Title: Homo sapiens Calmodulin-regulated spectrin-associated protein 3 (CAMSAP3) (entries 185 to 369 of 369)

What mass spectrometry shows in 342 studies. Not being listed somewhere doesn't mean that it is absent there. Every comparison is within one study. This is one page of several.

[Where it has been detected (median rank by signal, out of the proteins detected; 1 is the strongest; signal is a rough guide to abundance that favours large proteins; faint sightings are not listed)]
- trophectoderm-like cells | rank 4800 of 8600 (1 study)
- MDA-MB-231 cells | rank 3800 of 5600 (1 study)
- KCNR cells | rank 4800 of 8700 (1 study)
- HAP1 cells | rank 4500 of 7600 (5 studies, 420 to 5500)
- head and neck squamous cell carcinoma tumor | rank 5000 of 9200 (1 study)
- SU.86.86 cells | rank 4700 of 7900 (1 study)
- ovarian tumor | rank 4800 of 8100 (2 studies, 3900 to 5700)
- ARPE-19 cells | rank 4900 of 8300 (1 study)
- prostate cancer cells | rank 5300 of 9600 (1 study)
- SNU-C5 cells (Homo sapiens with Escherichia coli) | rank 5300 of 9100 (1 study)
- SNU-C5 cells | rank 4900 of 8000 (1 study)
- liver metastasis | rank 4600 of 7000 (1 study)
- OVCAR-3 cells | rank 5200 of 8700 (2 studies, 5100 to 5300)
- metastatic pancreatic ductal adenocarcinoma tumor | rank 4700 of 7000 (1 study)
- A549 cells | rank 5100 of 8100 (5 studies, 3900 to 5400)
- Jurkat cells | rank 5000 of 7700 (3 studies, 4000 to 5100)
- Merkel cell carcinoma xenograft tumor (Homo sapiens with Mus musculus) | rank 6000 of 11000 (1 study)
- MAST109 cells | rank 5400 of 8700 (1 study)
- A549 cells (Homo sapiens with Influenza A virus) | rank 5700 of 8800 (2 studies)
- PSN1 cells | rank 5800 of 8900 (1 study)
- T-REx-293 cells | rank 5800 of 8900 (1 study)
- HT-1080 cells | rank 5700 of 8200 (1 study)
- kidney tubular epithelial cells | rank 6200 of 9200 (1 study)

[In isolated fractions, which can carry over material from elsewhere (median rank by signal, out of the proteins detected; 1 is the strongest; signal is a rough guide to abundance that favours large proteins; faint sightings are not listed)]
- virions (Zaire ebolavirus with Homo sapiens) | rank 97 of 3300 (1 study)
- angular gyrus, sarkosyl-insoluble fraction | rank 290 of 7500 (1 study)
- Jurkat cells, extracellular vesicles | rank 310 of 4600 (1 study)
- hippocampus, lysis buffer extract | rank 490 of 4300 (1 study)
- cerebral cortex, synaptoneurosomes | rank 910 of 5400 (1 study)

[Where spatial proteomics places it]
- nucleus (UniProt gives cytoplasm and cytoskeleton) | U2OS cells, Flp-In 293 cells, CFBE41o- cells
- cytosol, including cytoskeleton | HCC827 cells

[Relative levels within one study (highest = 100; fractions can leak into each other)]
- prostate cancer cell lines 100, liver cancer cell lines 81, stomach cancer cell lines 81, large intestine cancer cell lines 65, down to autonomic ganglia cancer cell lines 9
- HCC1187 cells 100, HCC1569 cells 81, LCC2 cells 59, HCC1954 cells 56, down to BT-549 cells 31
- HCC1419 cells 100, T47D cells 59, MCF7 cells 53, HCC1143 cells 45, down to MDA-MB-157 cells 29
- hepatocytes 100
- HT-29 cells 100, induced pluripotent stem cells 68, RKO cells 49
- MOLT-14 cells 100, MN-60 cells 68, KARPAS-45 cells 62, P12-ICHIKAWA cells 53, down to RPMI-8402 cells 14
- COR-L24 cells 100, TT cells 73, KYSE-270 cells 47, SU.86.86 cells 21
- skull 100, vertebra 51, pelvis 36
- Hep3B cells 100, HuH-6 cells 52, HuH-1 cells 45, Huh7 cells 38, down to HLE cells 2
- AsPC-1 cells 100, Panc 10.05 cells 86, HPAC cells 60, SW1990 cells 14, down to MIA PaCa-2 cells 12
- Hep3B cells 100, Huh-6 cells 52, HuH-1 cells 45, Huh7 cells 38, down to PH5CM-LTb1 cells 2

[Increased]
- human A549 cells; influenza A virus infection (18 h) vs mock: 1.5× (n=3)
- 10-week cortical organoids differentiated from human induced pluripotent stem cells vs human induced pluripotent stem cells (UCLiOO017-A-1 line); cortical organoids (IDMA medium) vs undifferentiated iPSCs: 4.5× (n=3)
- 10-week cortical organoids differentiated from human induced pluripotent stem cells vs human induced pluripotent stem cells (UCLiOO017-A-1 line); cortical organoids (BrainPhys medium) vs undifferentiated iPSCs: 2.6× (n=3)
- human neural stem cells differentiated in culture for 14 days vs human neural stem cells in culture; 14 days of differentiation (PBS) vs undifferentiated: 2.5× (n=3)
- microdissected parenchymal regions of pancreas from pancreatic ductal adenocarcinoma patients; neoplastic parenchyma vs histologically healthy acinar parenchyma: 2.8× (n=9)
- patient-derived GNS166 glioma stem cells cultured as adherent neural stem cell cultures; 5 µM FRB44 vs untreated: quantified only in FRB44 (n=4)
- patient-derived GNS166 glioma stem cells cultured as adherent neural stem cell cultures; 5 µM FRB56 vs untreated: quantified only in FRB56 (n=4)
- urea-soluble insoluble fraction of human HEK293 cells transfected with huntingtin exon 1 constructs; Httex1 72Q-GFP vs GFP alone: 4.4× (n=3)
- human hiPSC-derived Ngn2-induced neurons vs human hiPSCs; Ngn2-induced neurons (18 days) vs hiPSCs: 4.2× (n=2)
- human iPSC-derived NGN2-induced glial-free excitatory neurons (igNeurons) differentiated from iPSCs; 9 days of differentiation vs undifferentiated iPSCs: 2.1× (n=3)
- human iPSC-derived NGN2-induced glial-free excitatory neurons (igNeurons) differentiated from iPSCs; day 40 neurons vs undifferentiated iPSCs: 4.7× (n=3)
- human iPSC-derived cells carrying doxycycline-inducible NGN2, cultured feeder-free; day 14 of neuronal induction vs undifferentiated iPSCs: 2.2× (n=3)
- human induced pluripotent stem cells 201B7 vs human dermal fibroblasts HDF1388 in culture; iPSC 201B7 vs parental dermal fibroblasts: quantified only in iPSC (n=3)
- human KOLF2.1J iPSCs differentiated into neurons in culture; day 14 of neuronal differentiation vs undifferentiated iPSCs: 1.9× (n=5)
- human KOLF2.1J iPSCs differentiated into neurons in culture; day 21 of neuronal differentiation vs undifferentiated iPSCs: 2.6× (n=5)
- human KOLF2.1J iPSCs differentiated into neurons in culture; day 28 of neuronal differentiation vs undifferentiated iPSCs: 3.1× (n=5)
- human NGN3-inducible iPSC-derived neurons (NGN3m line) differentiated in culture; day 5 vs day 3 of doxycycline-induced NGN3 differentiation: 1.6× (n=3)
- human Ff-I01 iPSCs differentiated into hepatocyte-like cells in 2D culture; day 4 of differentiation vs day 0 iPSCs: 1.6× (n=2)
- human Ff-I01 iPSCs differentiated into hepatocyte-like cells in 2D culture; day 7 of differentiation vs day 0 iPSCs: 1.7× (n=3)
- human Ff-I01 iPSCs differentiated into hepatocyte-like cells in 2D culture; day 9 of differentiation vs day 0 iPSCs: 2.1× (n=3)
- human Ff-I01 iPSCs differentiated into hepatocyte-like cells in 2D culture; day 11 of differentiation vs day 0 iPSCs: 2.3× (n=3); this study has 3 more such comparisons
- human JMSU1 bladder cancer cells; erdafitinib-resistant vs parental: quantified only in resistant (n=3)
- liver tissue from patients with hepatocellular carcinoma; hepatocellular carcinoma tumor vs adjacent non-tumor tissue: 1.7× (n=124)
- human LUHMES cells differentiated towards neurons in culture; day 15 of differentiation vs day 0, wild type: quantified only in WT day 15 (n=3)
- human MIA PaCa-2 pancreatic cancer cells; hydroxychloroquine vs water control: quantified only in HCQ (n=3)
- human SH-SY5Y neuroblastoma cells; differentiated vs undifferentiated, wild type: 2.4× (n=3)
- human SH-SY5Y neuroblastoma cells; retinoic acid in 10% FBS for 6 days vs undifferentiated: 2.3× (n=3)
- human SH-SY5Y neuroblastoma cells; retinoic acid then retinoic acid plus TPA in 10% FBS for 6 days vs undifferentiated: 2.6× (n=3)
- human SH-SY5Y neuroblastoma cells; retinoic acid then retinoic acid plus TPA in 3% FBS for 6 days vs undifferentiated: 2.3× (n=3)
- human SKOV3-IP1 ovarian cancer cells; 500 nM decitabine vs untreated: 1.8× (n=3)
- intact dorsal forebrain-enriched telencephalic organoids grown from human H9 embryonic stem cells; day 90 vs day 60: 1.3× (n=3)
- human naive pluripotent stem cells differentiated in 2D culture toward trophectoderm; 2% DMSO vs N2B27 medium without DMSO: 1.5×
- human VCaP prostate cancer cells after 2 days in hormone-deprived medium; 1 nM R1881 for 28 h vs DMSO: 1.5× (n=3)

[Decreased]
- human 22Rv1 prostate cancer cells; PeS-9 (4 µM, 48 h) vs DMSO vehicle: 1.9× (n=3)
- human cerebral organoids derived from stem cells; day 25 vs day 0 of differentiation: 1.3× (n=4)
- embryoid bodies differentiated from human hi12 iPSCs vs human hi12 induced pluripotent stem cells; embryoid bodies vs iPSCs: 1.4× (n=3)
- human HEK293T cells; cysteine-free medium vs complete medium (24 h): 1.8× (n=4)
- human HEK293T cells; MG132 vs DMSO in complete medium: 2× (n=4)
- human HEK293T cells; MG132 vs DMSO in cysteine-free medium: 2× (n=4)
- hepatic progenitor cells (day 9 of differentiation) derived from human embryonic stem cells; HNF4A DNA-binding domain deletion vs wild type, at day 9: 2.2× (n=4)
- H9 human embryonic stem cells differentiating into induced neurons by NGN2 induction; day 2 vs day 0 of neuronal differentiation: 1.5× (n=2)
- H9 human embryonic stem cells differentiating into induced neurons by NGN2 induction; day 4 vs day 0 of neuronal differentiation: 2.3× (n=2)
- H9 human embryonic stem cells differentiating into induced neurons by NGN2 induction; day 6 vs day 0 of neuronal differentiation: 2.7× (n=2)
- H9 human embryonic stem cells differentiating into induced neurons by NGN2 induction; day 8 vs day 0 of neuronal differentiation: 2.7× (n=2); this study has 2 more such comparisons
- laser-microdissected inner epidermis (excluding stratum corneum) of human skin biopsies; lesional vs non-lesional skin of psoriasis patients: 1.6× (n=8)
- laser-microdissected inner epidermis (excluding stratum corneum) of human skin biopsies; lesional psoriasis skin vs healthy control skin: 2.1× (n=8)
- human iPSC-derived endothelial cells vs human induced pluripotent stem cells; iPSC-derived endothelial cells (day 21) vs undifferentiated iPSCs: quantified only in iPSC (n=3)
- human KOLF2.1J iPSCs differentiated into neurons in culture; day 3 of neuronal differentiation vs undifferentiated iPSCs: 3.4× (n=5)
- human NGN3-inducible iPSC-derived neurons (NGN3m line) differentiated in culture; day 3 vs day 0 of doxycycline-induced NGN3 differentiation: 2.3× (n=3)
- formalin-fixed paraffin-embedded liver tissue from patients with hepatocellular carcinoma; lymphocyte-rich hepatocellular carcinoma vs adjacent normal tissue: 1.5× (n=13)
- human MCF10A cells; TGF-β1 (10 days) vs untreated: 1.4× (n=2)
- human MCF-7 breast cancer cells; FGF2 (24 h) vs control: 1.9× (n=3)
- human MCF-7 breast cancer cells; FGF4 (24 h) vs control: 1.9× (n=3)
- human MCF7 breast cancer cells; long-term estrogen-deprived (LTED) vs parental, both serum-starved and unstimulated: 1.5× (n=3)
- human RC-K8 lymphoma cell clones; ZNF217 knockout vs wild type: 1.5× (n=4)
- human induced pluripotent stem cell-derived retinal pigment epithelium monolayers; 48 h after enzymatic dissociation vs undissociated monolayer: 1.4× (n=3)

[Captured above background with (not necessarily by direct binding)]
- co-immunoprecipitates from transfected human cells; IL-23alpha co-IP vs empty vector, both UV-irradiated: 2.3× (n=3)
- His-PARP10 pull-downs from human HCT116 cell lysate; PARP10 pull-down vs control pull-down: 2.4× (n=4)
- anti-FLAG pull-downs from human HEK293T cells expressing Flag-CDR1 vs anti-FLAG pull-downs from parental human HEK293T cells; Flag-CDR1 pull-down vs parental cell pull-down: 2.1× (n=3)
- anti-FLAG pull-downs from human HEK293T cells; FLAG-SCRIB pull-down vs control pull-down: 7.6× (n=9)
- streptavidin pull-downs from human HEK293T cells transiently expressing BirA* fusion proteins; BirA*-LSD1 pull-down vs BirA*-NLS: quantified only in LSD1 bait (n=3)
- streptavidin pull-downs from human HEK293T cells transiently expressing BirA* fusion proteins; HDAC1-BirA* pull-down vs BirA*-NLS: quantified only in HDAC1 bait (n=3)
- streptavidin pull-downs from human HEK293T cells transiently expressing BirA* fusion proteins; BirA*-CoREST1 pull-down vs BirA*-NLS: quantified only in CoREST1 bait (n=3)
- BioID streptavidin pull-downs from human HEK293T cells; TRMT112-BirA* pull-down vs BirA* alone: 4.6× (n=5)
- BioID streptavidin pull-downs from human HEK293T cells; TRMT112-BirA* pull-down vs eGFP-BirA*: 3.5× (n=5)
- BioID1 streptavidin pull-downs from human HEK293T cells; BioID1-LRRK2 pull-down vs BioID1 tag alone: 8.4× (n=8)
- BioID2 streptavidin pull-downs from human HEK293T cells; BioID2-LRRK2 pull-down vs BioID2 tag alone: quantified only in BioID2-LRRK2 (n=9)
- anti-FLAG pull-downs from human HEK293T cells expressing dCas9 and a CXCR4-targeting gRNA; MCP-BEL1-VP16x2 pull-down vs unfused MCP pull-down: quantified only in BEL1-VP16x2 (n=4)
- anti-FLAG pull-downs from human HEK293T cells expressing dCas9 and a CXCR4-targeting gRNA; MCP-VP16x2-BEL1 pull-down vs unfused MCP pull-down: quantified only in VP16x2-BEL1 (n=4)
- anti-FLAG pull-downs from human HEK293T cells expressing dCas9 and a CXCR4-targeting gRNA; MCP-VIRF2-ICP4-11-MLLx3 pull-down vs unfused MCP pull-down: quantified only in VIRF2-ICP4-MLLx3 (n=4)
- anti-HA pull-downs from human HepG2-NTCP cells transfected with empty vector or HA-tagged hepatitis B virus core protein; HBc-HA pull-down vs empty vector control pull-down: 4× (n=3)

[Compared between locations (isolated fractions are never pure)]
- Homo sapiens A549 cells; late vs early endosomes, infected without amphotericin B: 1.7× higher (n=3)
- Homo sapiens; fibroblasts vs iPSCs: 9.6× lower (n=3)
- Homo sapiens; hepatic stellate cells vs hepatocytes: quantified only in Hepatocytes (n=3)
- Homo sapiens; HepG2 cells vs PH5CH hepatocytes: 19× higher (n=3)
- Homo sapiens; HT-29 cells vs iPSCs: 1.5× higher (n=3)
- extracellular vesicles from conditioned medium of human Jurkat cells; 100,000 g pellet vs 10,000 g pellet: 15× lower (n=3)
- Homo sapiens; liver sinusoidal endothelial cells vs hepatocytes: quantified only in Hepatocytes (n=3)
- Homo sapiens; RKO cells vs iPSCs: 1.4× lower (n=3)
- Homo sapiens; skull vs pelvis: 2.7× higher (n=15)
- Homo sapiens; skull vs vertebra: 1.7× higher (n=15)
- laser-microdissected formalin-fixed post-mortem human brain tissue; white matter vs cortex in control brain: 3.7× lower (n=3)

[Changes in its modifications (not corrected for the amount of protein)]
- S1031 phosphorylation (Q9P1Y5): human NCI-H358 lung cancer cells; MRTX1257 (24 h) vs DMSO: 1.3× higher (n=4)
- S1042 phosphorylation (Q9P1Y5): human BL-2 Burkitt lymphoma cells; 30 min anti-IgM stimulation vs unstimulated, both with DMSO solvent: 1.6× higher (n=2)
- S1046 phosphorylation (Q9P1Y5): human BL-2 Burkitt lymphoma cells; 30 min anti-IgM stimulation vs unstimulated, both with DMSO solvent: 1.5× lower (n=2)
- S1048 phosphorylation (Q9P1Y5): human OVCAR5 ovarian cancer cells; cisplatin for 24 h vs untreated, V5-CT45 cells: 3.6× lower (n=4)
- S1048 phosphorylation (Q9P1Y5): human pluripotent stem cells differentiating into cerebral organoids; 8 days vs 0 min of differentiation: 1.4× lower (n=4)
- S1070 phosphorylation (Q9P1Y5): human DLD-1 cells; 10% serum (10 min) vs untreated: 3.2× lower (n=4)
- S1070 phosphorylation (Q9P1Y5): human HaCaT cells; 10% serum (10 min) vs untreated: 5.6× lower (n=4)
- S1070 phosphorylation (Q9P1Y5): human HepG2 cells; 10% serum (10 min) vs untreated: 1.6× lower (n=4)
- S1074 phosphorylation (Q9P1Y5): human HaCaT cells; 10% serum (10 min) vs untreated: 1.9× lower (n=4)
- S1080 phosphorylation (Q9P1Y5): human SW-480 colorectal adenocarcinoma cells; LB-100 (4 µM, 12 h) vs untreated: 3.1× higher (n=4)
- S334 phosphorylation (Q9P1Y5): human BT-474 cells; 10% serum (10 min) vs untreated: 1.6× higher (n=4)
- S334 phosphorylation (Q9P1Y5): human NCI-H358 lung cancer cells; MRTX1257 (24 h) vs DMSO: 1.6× lower (n=4)
- S334 phosphorylation (Q9P1Y5): human MCF-7 breast cancer cells; FGF4 (1 h) vs untreated: 2.5× higher (n=3)
- S334 phosphorylation (Q9P1Y5): human ML-1 cells; 10% serum (10 min) vs untreated: 1.7× higher (n=4)
- S334 phosphorylation (Q9P1Y5): human pluripotent stem cells differentiating into cerebral organoids; 4 days vs 0 min of differentiation: 1.3× lower (n=4)
- S334 phosphorylation (Q9P1Y5): human pluripotent stem cells differentiating into cerebral organoids; 8 days vs 0 min of differentiation: 1.4× lower (n=4)
- S334 phosphorylation (Q9P1Y5): human SW837 colorectal cancer cells; MRTX1257 (24 h) vs DMSO: 1.5× lower (n=4)
- S362 phosphorylation (Q9P1Y5): human HepG2 cells; 10% serum (10 min) vs untreated: 11× higher (n=4)
- S363 phosphorylation (Q9P1Y5): human OVCAR5 ovarian cancer cells; cisplatin for 24 h vs untreated, V5-CT45 cells: quantified only in CT45 cisplatin 24h (n=4)
- S368 phosphorylation (Q9P1Y5): human 5637 bladder cancer cells; hypoxia and glucose deprivation vs normoxia and glucose-replete: 2.1× lower (n=3)
- S368 phosphorylation (Q9P1Y5): human MCF7 breast cancer cells; tamoxifen-resistant (TAMR) vs parental, both serum-starved and unstimulated: 5.1× lower (n=3)
- S368 phosphorylation (Q9P1Y5): human ML-1 cells; 10% serum (10 min) vs untreated: 1.9× higher (n=4)
- S368 phosphorylation (Q9P1Y5): human pancreatic tissue; pancreatic tumor vs non-tumor tissue: 3× lower (n=15)
- S368 phosphorylation (Q9P1Y5): human pluripotent stem cells differentiating into cerebral organoids; 4 days vs 0 min of differentiation: 1.3× lower (n=4)
- S368 phosphorylation (Q9P1Y5): human SW837 colorectal cancer cells; MRTX1257 (72 h) vs DMSO: 1.4× lower (n=4)
- S373 phosphorylation (Q9P1Y5): human DLD-1 cells; 10% serum (10 min) vs untreated: 34× lower (n=4)
- S380 phosphorylation (Q9P1Y5): human HepG2 cells; 10% serum (10 min) vs untreated: 1.7× higher (n=4)
- S431 phosphorylation (Q9P1Y5): human BL-2 Burkitt lymphoma cells; 30 min anti-IgM stimulation vs unstimulated, both with DMSO solvent: 1.6× lower (n=2)
- S431 phosphorylation (Q9P1Y5): human NCI-H358 lung cancer cells; MRTX1257 (24 h) vs DMSO: 1.4× higher (n=4)
- S431 phosphorylation (Q9P1Y5): human SW-480 colorectal adenocarcinoma cells; LB-100 (4 µM, 12 h) vs untreated: 1.7× higher (n=4)
- S434 phosphorylation (Q9P1Y5): human A549-ACE2 cells; SARS-CoV-2 infection (24 h) vs mock: 1.7× higher (n=3)
- S487 phosphorylation (Q9P1Y5): human DLD-1 cells; 10% serum (10 min) vs untreated: 2.2× higher (n=4)
- S487 phosphorylation (Q9P1Y5): human NCI-H358 lung cancer cells; MRTX1257 (24 h) vs DMSO: 1.4× lower (n=4)
- S487 phosphorylation (Q9P1Y5): human HCT116 cells; Salmonella infection (30 min) vs uninfected: 2.3× higher (n=3)
- S487 phosphorylation (Q9P1Y5): human HCT116 cells; Salmonella infection (2 h) vs uninfected: 1.9× higher (n=3)
- S487 phosphorylation (Q9P1Y5): human OVCAR5 ovarian cancer cells; cisplatin for 24 h vs untreated, V5-CT45 cells: 2.9× lower (n=4)
- S498 phosphorylation (Q9P1Y5): human BT-474 cells; 10% serum (10 min) vs untreated: 12× higher (n=4)
- S498 phosphorylation (Q9P1Y5): human DLD-1 cells; 10% serum (10 min) vs untreated: 5.7× higher (n=4)
- S554 phosphorylation (Q9P1Y5): human BL-2 Burkitt lymphoma cells; 30 min anti-IgM stimulation vs unstimulated, both with DMSO solvent: 1.9× higher (n=2)
- S554 phosphorylation (Q9P1Y5): human BT-474 cells; 10% serum (10 min) vs untreated: 1.6× higher (n=4)
- S554 phosphorylation (Q9P1Y5): human DLD-1 cells; 10% serum (10 min) vs untreated: 1.5× higher (n=4)
- S554 phosphorylation (Q9P1Y5): human SW-480 colorectal adenocarcinoma cells; LB-100 (4 µM, 12 h) vs untreated: 3.1× higher (n=4)
- S585 phosphorylation (Q9P1Y5): human BT-474 cells; 10% serum (10 min) vs untreated: 28× higher (n=4)
- S585 phosphorylation (Q9P1Y5): human HaCaT cells; 10% serum (10 min) vs untreated: 13× lower (n=4)
- S585 phosphorylation (Q9P1Y5): human HepG2 cells; 10% serum (10 min) vs untreated: 110× higher (n=4)
- S756 phosphorylation (Q9P1Y5): human NCI-H358 lung cancer cells; MRTX1257 (24 h) vs DMSO: 1.3× higher (n=4)
- S756 phosphorylation (Q9P1Y5): human pluripotent stem cells differentiating into cerebral organoids; 4 days vs 0 min of differentiation: 1.3× lower (n=4)
- S756 phosphorylation (Q9P1Y5): human pluripotent stem cells differentiating into cerebral organoids; 8 days vs 0 min of differentiation: 1.5× lower (n=4)
- S769 phosphorylation (Q9P1Y5): human DLD-1 cells; 10% serum (10 min) vs untreated: 2.4× lower (n=4)
- S769 phosphorylation (Q9P1Y5): human MIA PaCa-2 cells; 10% serum (10 min) vs untreated: 3.4× lower (n=4)
- S777 phosphorylation (Q9P1Y5): human pluripotent stem cells differentiating into cerebral organoids; 4 days vs 0 min of differentiation: 1.6× lower (n=4)
- S777 phosphorylation (Q9P1Y5): human pluripotent stem cells differentiating into cerebral organoids; 8 days vs 0 min of differentiation: 1.4× lower (n=4)
- S814 phosphorylation (Q9P1Y5): human HCT116 cells; Salmonella infection (30 min) vs uninfected: 3.5× higher (n=3)
- S814 phosphorylation (Q9P1Y5): human HCT116 cells; Salmonella infection (2 h) vs uninfected: 2.8× higher (n=3)
- S814 phosphorylation (Q9P1Y5): human pluripotent stem cells differentiating into cerebral organoids; 4 days vs 0 min of differentiation: 1.6× lower (n=4)
- S814 phosphorylation (Q9P1Y5): human SW-480 colorectal adenocarcinoma cells; LB-100 (4 µM, 12 h) vs untreated: 2.1× higher (n=4)
- T1049 phosphorylation (Q9P1Y5): human BL-2 Burkitt lymphoma cells; 30 min anti-IgM stimulation vs unstimulated, both with DMSO solvent: 1.3× lower (n=2)
- T445 phosphorylation (Q9P1Y5): human HaCaT cells; 10% serum (10 min) vs untreated: 16× lower (n=4)
- T458 phosphorylation (Q9P1Y5): human BT-474 cells; 10% serum (10 min) vs untreated: 5.8× higher (n=4)
- T799 phosphorylation (Q9P1Y5): human HepG2 cells; 10% serum (10 min) vs untreated: 1.9× higher (n=4)
- T799 phosphorylation (Q9P1Y5): human SW-480 colorectal adenocarcinoma cells; LB-100 (4 µM, 12 h) vs untreated: 4.1× higher (n=4)
- Y484 phosphorylation (Q9P1Y5): human HepG2 cells; 10% serum (10 min) vs untreated: 42× lower (n=4)